Title: Large ribosomal subunit protein uL4 (RPL4), Bos taurus [Q58DW0]

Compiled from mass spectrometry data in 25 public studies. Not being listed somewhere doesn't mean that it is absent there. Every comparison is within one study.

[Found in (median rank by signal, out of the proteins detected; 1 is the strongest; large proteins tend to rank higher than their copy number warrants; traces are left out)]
- myoblasts; #160 of 4800 (1 study)
- granulosa cells; #150 of 4100 (1 study)
- anterior pituitary; #160 of 3800 (1 study)
- blastocyst; #160 of 2200 (2 studies, 92 to 220)
- endometrial epithelial cells; #150 of 1700 (1 study)
- submandibular gland; #230 of 3100 (1 study)
- rumen epithelium; #240 of 3000 (1 study)
- MDBK cells; #270 of 3100 (1 study)
- MDBK cells (Bos taurus with Caprine alphaherpesvirus 1); #280 of 3100 (1 study)
- oocytes; #180 of 560 (1 study)
- cumulus cells; #360 of 2100 (1 study)
- kidney; #680 of 5200 (1 study)
- testis; #900 of 4400 (1 study)
- embryo; #560 of 1700 (1 study)
- 8-12 cell embryo; #560 of 1600 (1 study)
- 4-6 cell embryo; #610 of 1600 (1 study)
- milk somatic cells; #740 of 1500 (1 study)
- cerebral cortex; #720 of 1200 (1 study)
- arcuate nucleus; #1500 of 4300 (1 study)
- corpus luteum; #1100 of 1700 (1 study)

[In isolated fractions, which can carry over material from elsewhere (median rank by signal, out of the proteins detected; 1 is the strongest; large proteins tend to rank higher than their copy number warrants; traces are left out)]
- uterine fluid, extracellular vesicles; #86 of 1600 (2 studies, 59 to 110)
- fetal bovine serum, small extracellular vesicles; #81 of 800 (1 study)
- heart, mitochondria; #370 of 3500 (1 study)
- BL20 cells, extracellular vesicles (Bos taurus with Theileria annulata); #220 of 810 (1 study)
- lens cortex, insoluble fraction; #370 of 1200 (1 study)
- rod outer segments, membranes; #680 of 2900 (1 study)

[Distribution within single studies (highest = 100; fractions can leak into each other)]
- blastocyst 100, 8-12 cell embryo 31, 4-6 cell embryo 29

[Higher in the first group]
- corpus luteum of German Fleckvieh dairy cows | estrous cycle day 3-4 vs day 1-2 | 1.8x (n=8)
- pools of 4 in vivo-developed embryos from Holstein donor cows | blastocyst vs 8-12 cell stage | 3x (n=4)

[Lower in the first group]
- primary bovine myoblast lines derived from skeletal muscle and expanded in culture | conventional differentiation medium vs undifferentiated myoblasts in myoblast medium | 1.6x (n=2)

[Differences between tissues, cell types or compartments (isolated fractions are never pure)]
- insoluble fraction of lens cortex fiber cells from bovine lenses | outer cortex region 1 vs outer cortex region 2 | 2.2x higher (n=4)
- soluble fraction of lens cortex fiber cells from bovine lenses | outer cortex region 1 vs outer cortex region 2 | 2.9x higher (n=4)